Phosphatidylcholine and phosphatidylethanolamine species in vehicle-treated human MDA-MB-231 breast cancer cells

Human MDA-MB-231 triple-negative breast cancer cells were exposed to the DMSO vehicle for 2 h, then harvested, and their phospholipids were extracted and measured by targeted UPLC-MS/MS in negative ion mode. The panel covers molecular species of phosphatidylcholine (PC) and phosphatidylethanolamine (PE), named by their two fatty acyl chains. These cells were the untreated reference in a study of ferroptosis, an iron-dependent cell death driven by peroxidation of polyunsaturated membrane phospholipids.

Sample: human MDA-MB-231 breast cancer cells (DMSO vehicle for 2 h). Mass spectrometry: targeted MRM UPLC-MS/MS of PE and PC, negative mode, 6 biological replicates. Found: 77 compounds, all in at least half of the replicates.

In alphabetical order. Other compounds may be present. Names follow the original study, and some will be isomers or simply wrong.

PC 14:0_16:0; PC 14:0_16:1; PC 14:0_18:1; PC 14:0_18:2; PC 16:0_16:0; PC 16:0_16:1; PC 16:0_18:1; PC 16:0_18:2; PC 16:0_20:3; PC 16:0_20:4; PC 16:0_22:2; PC 16:0_22:4; PC 16:0_22:5; PC 16:0_22:6.
PC 16:1_16:1; PC 16:1_18:0; PC 16:1_18:1; PC 16:1_20:3; PC 16:1_20:4; PC 16:1_22:1; PC 16:1_22:4; PC 16:1_22:5; PC 18:0_18:1; PC 18:0_18:2; PC 18:0_20:2; PC 18:0_20:3; PC 18:0_20:4; PC 18:0_22:4.
PC 18:0_22:5; PC 18:0_22:6; PC 18:1_18:1; PC 18:1_18:2; PC 18:1_20:1; PC 18:1_20:3; PC 18:1_20:4; PC 18:1_20:5; PC 18:1_22:4; PC 18:1_22:5; PC 18:1_22:6; PC 18:2_22:5; PE 14:0_16:0; PE 14:0_18:1.
PE 16:0/16:0; PE 16:0_16:1; PE 16:0_18:0; PE 16:0_18:1; PE 16:0_18:2; PE 16:0_20:3; PE 16:0_20:4; PE 16:0_22:2; PE 16:0_22:4; PE 16:0_22:5; PE 16:0_22:6; PE 16:1_18:0; PE 16:1_18:1; PE 16:1_20:3.
PE 16:1_20:4; PE 16:1_22:1; PE 16:1_22:4; PE 16:1_22:5; PE 18:0_18:0; PE 18:0_18:1; PE 18:0_18:2; PE 18:0_20:2; PE 18:0_20:3; PE 18:0_20:4; PE 18:0_22:4; PE 18:0_22:5; PE 18:0_22:6; PE 18:1/18:1.
PE 18:1_18:2; PE 18:1_20:1; PE 18:1_20:3; PE 18:1_20:4; PE 18:1_20:5; PE 18:1_22:4; PE 18:1_22:5.

The panel spans saturated, monounsaturated and polyunsaturated species of both classes, including the arachidonic acid (20:4) and adrenic acid (22:4) species that are the main substrates of ferroptotic peroxidation.